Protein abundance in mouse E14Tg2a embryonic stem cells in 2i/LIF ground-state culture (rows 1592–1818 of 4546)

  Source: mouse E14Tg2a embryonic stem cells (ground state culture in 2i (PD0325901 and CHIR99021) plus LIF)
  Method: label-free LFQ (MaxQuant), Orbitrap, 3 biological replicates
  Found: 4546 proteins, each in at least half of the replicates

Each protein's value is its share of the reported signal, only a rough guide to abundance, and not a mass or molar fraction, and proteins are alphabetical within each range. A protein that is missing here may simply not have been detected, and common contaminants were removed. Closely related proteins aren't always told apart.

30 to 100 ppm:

| Gene | Description |
| --- | --- |
| Aarsd1 | Alanyl-tRNA editing protein Aarsd1 |
| Acad9 | Complex I assembly factor ACAD9, mitochondrial |
| Actr1a | Alpha-centractin |
| Adrm1 | Proteasomal ubiquitin receptor ADRM1 |
| Afg3l2 | Mitochondrial inner membrane m-AAA protease component AFG3L2 |
| Aldh4a1 | Delta-1-pyrroline-5-carboxylate dehydrogenase, mitochondrial |
| Aldh7a1 | Alpha-aminoadipic semialdehyde dehydrogenase |
| Apobec3 | DNA dC->dU-editing enzyme APOBEC-3 |
| Arih1 | E3 ubiquitin-protein ligase ARIH1 |
| Arl1 | ADP-ribosylation factor-like protein 1 |
| Armc6 | Armadillo repeat-containing protein 6 |
| Bola2 | BolA-like protein 2 |
| Btf3l4 | Transcription factor BTF3 homolog 4 |
| Cab39 | Calcium-binding protein 39 |
| Cald1 | Caldesmon 1 |
| Cand2 | Cullin-associated NEDD8-dissociated protein 2 |
| Capn1 | Calpain-1 catalytic subunit |
| Ccdc25 | Coiled-coil domain-containing protein 25 |
| Ccdc47 | PAT complex subunit CCDC47 |
| Cd2ap | CD2-associated protein |
| Cdk9 | Cyclin-dependent kinase 9 |
| Cenpv | Centromere protein V |
| Chchd10 | Coiled-coil-helix-coiled-coil-helix domain containing 10 |
| Chchd4 | Mitochondrial intermembrane space import and assembly protein 40 |
| Chmp3 | Charged multivesicular body protein 3 |
| Ckmt1 | Creatine kinase U-type, mitochondrial |
| Clasp2 | CLIP-associating protein 2 |
| Clpp | ATP-dependent Clp protease proteolytic subunit, mitochondrial |
| Clpx | ATP-dependent clpX-like chaperone, mitochondrial |
| Cmpk1 | UMP-CMP kinase |
| Cmtr1 | Cap-specific mRNA (nucleoside-2'-O-)-methyltransferase 1 |
| Cnot10 | CCR4-NOT transcription complex subunit 10 |
| Cnot2 | CCR4-NOT transcription complex subunit 2 |
| Cnpy2 | Protein canopy homolog 2 |
| Cope | Coatomer subunit epsilon |
| Cops7a | COP9 signalosome complex subunit 7a |
| Copz1 | Coatomer subunit zeta-1 |
| Cpsf3 | Cleavage and polyadenylation specificity factor subunit 3 |
| Crip1 | Cysteine-rich protein 1 |
| Csrp2 | Cysteine and glycine-rich protein 2 |
| Cwc22 | Pre-mRNA-splicing factor CWC22 homolog |
| Ddah2 | Putative hydrolase DDAH2 |
| Ddx10 | Probable ATP-dependent RNA helicase DDX10 |
| Ddx24 | ATP-dependent RNA helicase DDX24 |
| Dhx37 | DEAH (Asp-Glu-Ala-His) box polypeptide 37 |
| Dlg1 | Disks large homolog 1 |
| Dnajc10 | DnaJ homolog subfamily C member 10 |
| Eefsec | Selenocysteine-specific elongation factor |
| Eif2d | Eukaryotic translation initiation factor 2D |
| Emc8 | ER membrane protein complex subunit 8 |
| Eml2 | Echinoderm microtubule-associated protein-like 2 |
| Erc1 | ELKS/Rab6-interacting/CAST family member 1 |
| Exoc4 | Exocyst complex component 4 |
| Exosc4 | Exosome complex component RRP41 |
| Exosc7 | Exosome complex exonuclease RRP42 |
| Exosc9 | Exosome complex component RRP45 |
| Fam98b | Protein FAM98B |
| Fbxo15 | F-box only protein 15 |
| Fbxo22 | F-box only protein 22 |
| Fbxo30 | F-box only protein 30 |
| Fkbp8 | Peptidyl-prolyl cis-trans isomerase FKBP8 |
| Fmr1 | Fragile X messenger ribonucleoprotein 1 |
| Fnta | Protein farnesyltransferase/geranylgeranyltransferase type-1 subunit alpha |
| Frg1 | Protein FRG1 |
| Gab1 | GRB2-associated-binding protein 1 |
| Gabarapl2 | Gamma-aminobutyric acid receptor-associated protein-like 2 |
| Gabpa | GA-binding protein alpha chain |
| Gdi1 | Rab GDP dissociation inhibitor alpha |
| Gfus | GDP-L-fucose synthase |
| Gipc1 | PDZ domain-containing protein GIPC1 |
| Glul | Glutamine synthetase |
| Gmfb | Glia maturation factor beta |
| Gna13 | Guanine nucleotide-binding protein subunit alpha-13 |
| Gorasp2 | Golgi reassembly-stacking protein 2 |
| H2afy2 | Histone H2A |
| H2aj/H2ac25/Hist1h2af/… | Histone H2A.J |
| Hdac6 | Protein deacetylase HDAC6 |
| Hexb | Beta-hexosaminidase subunit beta |
| Hgs | Hepatocyte growth factor-regulated tyrosine kinase substrate |
| Hibadh | 3-hydroxyisobutyrate dehydrogenase, mitochondrial |
| Hip1 | Huntingtin-interacting protein 1 |
| Hmox2 | Heme oxygenase 2 |
| Hs1bp3 | HCLS1-binding protein 3 |
| Hsd17b14 | L-fucose dehydrogenase |
| Hspbp1 | Hsp70-binding protein 1 |
| Incenp | Inner centromere protein |
| Ints3 | Integrator complex subunit 3 |
| Irf2bpl | Probable E3 ubiquitin-protein ligase IRF2BPL |
| Ist1 | IST1 homolog |
| Itga6 | Integrin alpha-6 |
| Kif13b | Kinesin family member 13B |
| Kif15 | Kinesin-like protein KIF15 |
| Kif22 | Kinesin-like protein KIF22 |
| Krt18 | Keratin, type I cytoskeletal 18 |
| Lamp2 | Lysosome-associated membrane glycoprotein 2 |
| Lire1 | LINE-1 retrotransposable element ORF1 protein |
| Lsm2 | U6 snRNA-associated Sm-like protein LSm2 |
| Lsm6 | U6 snRNA-associated Sm-like protein LSm6 |
| Lsm8 | U6 snRNA-associated Sm-like protein LSm8 |
| Ltn1 | E3 ubiquitin-protein ligase listerin |
| Luc7l | Putative RNA-binding protein Luc7-like 1 |
| Mak16 | Protein MAK16 homolog |
| Map1b | Microtubule-associated protein 1B |
| Mcts1 | Malignant T-cell-amplified sequence 1 |
| Me2 | NAD-dependent malic enzyme, mitochondrial |
| Mettl16 | RNA N(6)-adenosine-methyltransferase METTL16 |
| Mpdu1 | Mannose-P-dolichol utilization defect 1 protein |
| Mrps5 | Small ribosomal subunit protein uS5m |
| Msto1 | Protein misato homolog 1 |
| Mtarc2 | Mitochondrial amidoxime reducing component 2 |
| Mtatp8 | ATP synthase F(0) complex subunit 8 |
| Mtf2 | Metal-response element-binding transcription factor 2 |
| Mthfd2 | Bifunctional methylenetetrahydrofolate dehydrogenase/cyclohydrolase, mitochondrial |
| Mtpn | Myotrophin |
| Mvp | Major vault protein |
| Myo1c | Unconventional myosin-Ic |
| Nacc1 | Nucleus accumbens-associated protein 1 |
| Naxe | NAD(P)H-hydrate epimerase |
| Ncln | BOS complex subunit NCLN |
| Ndufa10 | NADH dehydrogenase [ubiquinone] 1 alpha subcomplex subunit 10, mitochondrial |
| Ndufb10 | NADH dehydrogenase [ubiquinone] 1 beta subcomplex subunit 10 |
| Ndufs3 | NADH dehydrogenase [ubiquinone] iron-sulfur protein 3, mitochondrial |
| Nfu1 | NFU1 iron-sulfur cluster scaffold homolog, mitochondrial |
| Niban2 | Protein Niban 2 |
| Nipsnap3b | Protein NipSnap homolog 3B |
| Nle1 | Notchless protein homolog 1 |
| Nmt2 | Glycylpeptide N-tetradecanoyltransferase 2 |
| Noc3l | Nucleolar complex protein 3 homolog |
| Nploc4 | Nuclear protein localization protein 4 homolog |
| Nucks1 | Nuclear ubiquitous casein and cyclin-dependent kinase substrate 1 |
| Nudcd1 | NudC domain-containing protein 1 |
| Nup54 | Nuclear pore complex protein Nup54 |
| Nup88 | Nuclear pore complex protein Nup88 |
| Osgep | tRNA N6-adenosine threonylcarbamoyltransferase |
| Pacsin2 | Protein kinase C and casein kinase substrate in neurons protein 2 |
| Paox | Peroxisomal N(1)-acetyl-spermine/spermidine oxidase |
| Papola | Poly(A) polymerase alpha |
| Parn | Poly(A)-specific ribonuclease PARN |
| Pcnt | Pericentrin |
| Pdcd10 | Programmed cell death protein 10 |
| Pdcd6 | Programmed cell death protein 6 |
| Pgam5 | Serine/threonine-protein phosphatase PGAM5, mitochondrial |
| Phf11 | PHD finger protein 11 |
| Pin4 | Peptidyl-prolyl cis-trans isomerase NIMA-interacting 4 |
| Plekha7 | Pleckstrin homology domain-containing family A member 7 |
| Pmpcb | Mitochondrial-processing peptidase subunit beta |
| Pno1 | RNA-binding protein PNO1 |
| Poldip2 | Polymerase delta-interacting protein 2 |
| Polr1b | DNA-directed RNA polymerase I subunit RPA2 |
| Polr1c | DNA-directed RNA polymerases I and III subunit RPAC1 |
| Ppif | Peptidyl-prolyl cis-trans isomerase F, mitochondrial |
| Ppp4c | Serine/threonine-protein phosphatase 4 catalytic subunit |
| Prim1 | DNA primase small subunit |
| Prpf38a | Pre-mRNA-splicing factor 38A |
| Prps1l1 | Ribose-phosphate pyrophosphokinase |
| Ptbp3 | Polypyrimidine tract-binding protein 3 |
| Ptpn2 | Tyrosine-protein phosphatase non-receptor type 2 |
| Ptpn23 | Tyrosine-protein phosphatase non-receptor type 23 |
| Pygb | Glycogen phosphorylase, brain form |
| Rab10 | Ras-related protein Rab-10 |
| Rab8a | Ras-related protein Rab-8A |
| Rabggta | Geranylgeranyl transferase type-2 subunit alpha |
| Ranbp17 | Ran-binding protein 17 |
| Rbm12 | RNA-binding protein 12 |
| Rbm27 | RNA-binding protein 27 |
| Rbpms2 | RNA-binding protein with multiple splicing 2 |
| Resf1 | Retroelement silencing factor 1 |
| Rfc1 | Replication factor C subunit 1 |
| Rnf181 | E3 ubiquitin-protein ligase RNF181 |
| Rpap1 | RNA polymerase II-associated protein 1 |
| Rrp7a | Ribosomal RNA-processing protein 7 homolog A |
| Rtf1 | RNA polymerase-associated protein RTF1 homolog |
| Samhd1 | Deoxynucleoside triphosphate triphosphohydrolase SAMHD1 |
| Scfd1 | Sec1 family domain-containing protein 1 |
| Scpep1 | Retinoid-inducible serine carboxypeptidase |
| Sdad1 | Protein SDA1 homolog |
| Sdhc | Succinate dehydrogenase cytochrome b560 subunit, mitochondrial |
| Sec22b | Vesicle-trafficking protein SEC22b |
| Slirp | SRA stem-loop-interacting RNA-binding protein, mitochondrial |
| Sltm | SAFB-like transcription modulator |
| Snrpc | U1 small nuclear ribonucleoprotein C |
| Snrpf | Small nuclear ribonucleoprotein F |
| Snx1 | Sorting nexin-1 |
| Snx6 | Sorting nexin-6 |
| Spout1 | 28S rRNA (uridine-N(3))-methyltransferase |
| Srsf10 | Serine/arginine-rich splicing factor 10 |
| Sun1 | SUN domain-containing protein 1 |
| Taf7 | Transcription initiation factor TFIID subunit 7 |
| Tbc1d15 | TBC1 domain family member 15 |
| Tbl2 | Transducin beta-like protein 2 |
| Tjp1 | Tight junction protein 1 |
| Tk1 | Thymidine kinase, cytosolic |
| Tln2 | Talin-2 |
| Tma7 | Translation machinery-associated protein 7 |
| Tmed2 | Transmembrane emp24 domain-containing protein 2 |
| Tmem214 | Transmembrane protein 214 |
| Tnpo2 | Transportin-2 |
| Tns3 | Tensin-3 |
| Top3b | DNA topoisomerase 3-beta-1 |
| Tp53bp1 | TP53-binding protein 1 |
| Trmt1 | tRNA (guanine(26)-N(2))-dimethyltransferase |
| Trmt112 | Multifunctional methyltransferase subunit TRM112-like protein |
| Tsfm | Elongation factor Ts, mitochondrial |
| Tubg1/Tubg2 | Tubulin gamma-1 chain |
| Txndc12 | Thioredoxin domain-containing protein 12 |
| Txndc17 | Thioredoxin domain-containing protein 17 |
| Ube3a | Ubiquitin-protein ligase E3A |
| Ubfd1 | Ubiquitin domain-containing protein UBFD1 |
| Ubl4a | Ubiquitin-like protein 4A |
| Ubr5 | E3 ubiquitin-protein ligase UBR5 |
| Ubr7 | Putative E3 ubiquitin-protein ligase UBR7 |
| Uqcr10 | Cytochrome b-c1 complex subunit 9 |
| Usp4 | Ubiquitin carboxyl-terminal hydrolase 4 |
| Utrn | Utrophin |
| Vapb | Vesicle-associated membrane protein-associated protein B |
| Vps4b | Vacuolar protein sorting-associated protein 4B |
| Wapl | Wings apart-like protein homolog |
| Wdr46 | WD repeat-containing protein 46 |
| Wdr74 | WD repeat-containing protein 74 |
| Wdr76 | WD repeat-containing protein 76 |
| Wnk1 | Serine/threonine-protein kinase WNK1 |
| Yars2 | Tyrosine--tRNA ligase, mitochondrial |
| Ykt6 | Synaptobrevin homolog YKT6 |
| Zc3h18 | Zinc finger CCCH domain-containing protein 18 |
| Zc3hc1 | Zinc finger C3HC-type protein 1 |
| Zfp57 | Zinc finger protein 57 |
| Zranb2 | Zinc finger Ran-binding domain-containing protein 2 |